## TPM4, Tropomyosin 4 in Bos taurus

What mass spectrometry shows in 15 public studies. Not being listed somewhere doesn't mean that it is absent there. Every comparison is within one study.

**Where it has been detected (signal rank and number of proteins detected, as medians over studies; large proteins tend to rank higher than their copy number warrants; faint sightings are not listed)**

* granulosa cells; rank 39 of 4100 (1 study)
* endometrial epithelial cells; rank 32 of 1700 (1 study)
* myoblasts; rank 65 of 4800 (1 study)
* blastocyst; rank 75 of 2300 (1 study)
* corpus luteum; rank 72 of 1700 (1 study)
* MDBK cells (Bos taurus with Caprine alphaherpesvirus 1); rank 170 of 3100 (1 study)
* MDBK cells; rank 170 of 3100 (1 study)
* foodcrust; rank 58 of 230 (1 study)
* rumen epithelium; rank 250 of 3000 (1 study)
* kidney; rank 600 of 5200 (1 study)
* milk somatic cells; rank 410 of 1500 (1 study)
* submandibular gland; rank 1200 of 3100 (1 study)
* arcuate nucleus; rank 2200 of 4300 (1 study)

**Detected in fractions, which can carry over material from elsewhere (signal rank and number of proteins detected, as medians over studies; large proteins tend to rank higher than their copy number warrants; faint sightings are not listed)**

* endometrium, decellularized extracellular matrix; rank 63 of 1900 (1 study)
* ovarian cortex, decellularized extracellular matrix; rank 100 of 1900 (1 study)
* ovarian medulla, decellularized extracellular matrix; rank 120 of 2200 (1 study)
* oviduct, decellularized extracellular matrix; rank 200 of 2500 (1 study)
* bone, guanidine HCl extract; rank 150 of 620 (1 study)

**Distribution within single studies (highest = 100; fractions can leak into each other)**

* endometrium decellularized extracellular matrix 100, ovarian cortex decellularized extracellular matrix 79, ovarian medulla decellularized extracellular matrix 68, oviduct decellularized extracellular matrix 29

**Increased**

* blastocyst vs 8-12 cell stage — pools of 4 in vivo-developed embryos from Holstein donor cows — quantified only in blastocyst (n=4)

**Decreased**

* pregnancy month >7 vs month 1-2 — corpus luteum of German Fleckvieh dairy cows — 2.9x (n=8)

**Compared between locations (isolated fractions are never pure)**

* endometrium vs oviduct — Bos taurus decellularized extracellular matrix — 3.1x higher (n=10)